== Stip1 – Stress-induced-phosphoprotein 1, Drosophila melanogaster ==

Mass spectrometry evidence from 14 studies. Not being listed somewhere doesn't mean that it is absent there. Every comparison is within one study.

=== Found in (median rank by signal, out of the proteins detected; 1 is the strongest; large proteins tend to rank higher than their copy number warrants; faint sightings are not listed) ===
testis | #39 of 5700 (1 study)
S2 cells (Drosophila melanogaster with Cricket paralysis virus) | #24 of 1400 (1 study)
S2 cells | #25 of 1400 (1 study)
embryo | #100 of 1600 (1 study)
prepupa | #660 of 6900 (1 study)
larva | #630 of 5100 (2 studies, 530 to 730)
whole body | #700 of 4300 (2 studies, 480 to 930)
flight muscle | #530 of 2200 (1 study)
head | #1100 of 5100 (2 studies, 940 to 1300)

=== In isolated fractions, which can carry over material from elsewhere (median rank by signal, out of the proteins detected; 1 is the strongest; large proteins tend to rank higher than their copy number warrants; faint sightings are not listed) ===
embryo, nucleus | #620 of 3600 (1 study)
Kc167 cells, nucleus | #660 of 3600 (1 study)
brain, mitochondria | #540 of 2000 (1 study)

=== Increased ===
dissected guts of adult male Drosophila melanogaster; P. entomophila infection (16 h) vs uninfected: 1.6× (n=5)
dissected guts of adult female Drosophila melanogaster; P. entomophila infection (16 h) vs uninfected: 2× (n=5)

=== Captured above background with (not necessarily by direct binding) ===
streptavidin pull-downs of biotinylated proteins from Drosophila S2 cells; dSTING-MiniTurbo pull-down vs EGFP control: 6× (n=6)